## ANKRD13D (Ankyrin repeat domain-containing protein 13D), Homo sapiens

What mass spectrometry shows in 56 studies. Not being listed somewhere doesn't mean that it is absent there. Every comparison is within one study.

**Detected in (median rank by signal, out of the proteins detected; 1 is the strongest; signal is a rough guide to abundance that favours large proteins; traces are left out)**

  mammary xenograft tumor (Homo sapiens with Mus musculus)  rank 1700 of 8100 (1 study)
  substantia nigra  rank 2300 of 5000 (2 studies, 1600 to 2900)
  lentoid bodies  rank 3200 of 8700 (1 study)
  blood neutrophils  rank 2400 of 4300 (3 studies, 1000 to 3500)
  iPSC-derived dopaminergic neurons  rank 3400 of 8800 (1 study)
  perirhinal cortex  rank 2600 of 4900 (1 study)
  22Rv1 cells  rank 2700 of 5100 (1 study)
  CA1 region of hippocampus  rank 2900 of 5300 (1 study)
  hippocampus  rank 3000 of 5300 (1 study)
  MelJuSo cells  rank 3400 of 6700 (1 study)
  neutrophils  rank 3100 of 5000 (1 study)
  temporal cortex  rank 3100 of 4800 (2 studies, 3000 to 3300)
  white matter  rank 3800 of 6900 (1 study)
  SNU-387 cells  rank 3700 of 6300 (2 studies, 2800 to 4600)
  AML cells  rank 3700 of 6200 (2 studies, 3500 to 3900)
  THP-1 macrophages  rank 3800 of 6300 (2 studies, 3400 to 4200)
  THP-1 cells  rank 3800 of 6100 (1 study)
  THP-1 macrophages (Homo sapiens with Vaccinia virus)  rank 4200 of 7200 (1 study)
  induced neurons  rank 4700 of 8700 (2 studies, 4400 to 4900)
  prefrontal cortex  rank 4900 of 8500 (1 study)
  KBM-7 cells  rank 4900 of 7500 (1 study)
  LNCaP cells  rank 5400 of 8800 (1 study)
  lung endothelial cells  rank 5400 of 8500 (1 study)
  glioblastoma  rank 5400 of 8300 (2 studies, 4500 to 6400)
  leukemic stem/progenitor cells  rank 5400 of 7800 (1 study)
  U2OS cells  rank 6000 of 9300 (2 studies, 5800 to 6100)
  HEK293 cells  rank 5700 of 8400 (2 studies, 5000 to 6300)
  PC-3 cells  rank 5900 of 9000 (1 study)
  kidney endothelial cells  rank 5700 of 8500 (1 study)
  HEK293T cells  rank 5900 of 9000 (2 studies, 5600 to 6200)
  mobilized peripheral blood CD34+ cells  rank 5700 of 8300 (1 study)
  cardiac endothelial cells  rank 5800 of 8400 (1 study)
  brain endothelial cells  rank 5800 of 8500 (1 study)
  Jurkat cells  rank 5800 of 8300 (2 studies, 5200 to 6300)
  blood outgrowth endothelial cells  rank 5800 of 8300 (1 study)
  T-REx-293 cells  rank 6000 of 8900 (1 study)
  liver endothelial cells  rank 5900 of 8400 (1 study)
  Huh7 cells  rank 6600 of 10000 (2 studies, 5800 to 7400)
  SK-MEL-28 cells  rank 7400 of 11000 (1 study)

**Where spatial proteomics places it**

  cytosol (UniProt gives cell membrane and late endosome)  NCI-H2009 cells

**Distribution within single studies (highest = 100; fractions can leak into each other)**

  pleura cancer cell lines 100, breast cancer cell lines 59, kidney cancer cell lines 57, prostate cancer cell lines 56, down to large intestine cancer cell lines 24
  HCC1419 cells 100, MCF7 cells 79, T47D cells 77, SUM149PT cells 70, down to CAL-51 cells 51
  SUM185PE cells 100, MDA-MB-453 cells 61, MDA-MB-231 cells 55, HCC2157 cells 55, down to HCC1937 cells 49
  REH cells 100, TALL-104 cells 98, COG-LL-394h cells 94, COG-LL-355h cells 89, down to DND-41 cells 36

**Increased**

  10-week cortical organoids differentiated from human induced pluripotent stem cells vs human induced pluripotent stem cells (UCLiOO017-A-1 line) | cortical organoids (IDMA medium) vs undifferentiated iPSCs | quantified only in IDMA organoid (n=3)
  10-week cortical organoids differentiated from human induced pluripotent stem cells vs human induced pluripotent stem cells (UCLiOO017-A-1 line) | cortical organoids (BrainPhys medium) vs undifferentiated iPSCs | quantified only in BrainPhys organoid (n=3)
  human HCCLM3 hepatocellular carcinoma cells | TGFB1 (10 ng/mL, 48 h) vs untreated | 1.6× (n=3)
  H9 human embryonic stem cells differentiating into induced neurons by NGN2 induction | day 2 vs day 0 of neuronal differentiation | 2.1× (n=2)
  H9 human embryonic stem cells differentiating into induced neurons by NGN2 induction | day 4 vs day 0 of neuronal differentiation | 2.7× (n=2)
  H9 human embryonic stem cells differentiating into induced neurons by NGN2 induction | day 6 vs day 0 of neuronal differentiation | 3.2× (n=2)
  H9 human embryonic stem cells differentiating into induced neurons by NGN2 induction | day 8 vs day 0 of neuronal differentiation | 4.8× (n=2); this study has 2 more such comparisons
  human iPSC-derived cells carrying doxycycline-inducible NGN2, cultured feeder-free | day 7 of neuronal induction vs undifferentiated iPSCs | quantified only in Day 7 neurons (n=3)
  human iPSC-derived cells carrying doxycycline-inducible NGN2, cultured feeder-free | day 14 of neuronal induction vs undifferentiated iPSCs | quantified only in Day 14 neurons (n=3)

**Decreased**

  brain tissue from human donors | c9+FTLD-TDP vs healthy control | 2.7× (n=10)
  human HT-1080 fibrosarcoma cells | RSL3 vs vehicle (DMSO) | 1.4× (n=3)
  human induced pluripotent stem cells 201B7 vs human dermal fibroblasts HDF1388 in culture | iPSC 201B7 vs parental dermal fibroblasts | quantified only in Fibroblasts (n=3)

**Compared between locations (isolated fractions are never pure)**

  Homo sapiens CD4+ T cells | nucleus vs cytosol, resting cells | 2.8× lower (n=3)
  Homo sapiens CD4+ T cells | membrane/organelle fraction vs cytosol, resting cells | 2.5× lower (n=3)

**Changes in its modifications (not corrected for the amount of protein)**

  S552 and/or T556 phosphorylation (Q6ZTN6): human HCT116 cells | Salmonella infection (30 min) vs uninfected | 1.8× lower (n=3)
  S552 and/or T556 phosphorylation (Q6ZTN6): human HCT116 cells | Salmonella infection (2 h) vs uninfected | 1.9× lower (n=3)
  S552 and/or T556 phosphorylation (Q6ZTN6): human OVCAR5 ovarian cancer cells | cisplatin for 24 h vs untreated, V5-CT45 cells | 2.3× higher (n=4)
  S552 and/or T556 phosphorylation (Q6ZTN6): human retinal pigment epithelial cells | okadaic acid vs untreated | 2× lower (n=3)
  S601 phosphorylation (Q6ZTN6): human retinal pigment epithelial cells | okadaic acid vs untreated | 3.2× higher (n=3)
  T556 phosphorylation (Q6ZTN6): human skin-derived mast cells cultured from skin | SCF (30 min) vs untreated | 1.6× higher (n=3)
  T556 phosphorylation (Q6ZTN6): human skin-derived mast cells cultured from foreskin tissue | SCF (30 min) vs untreated | 1.6× higher (n=3)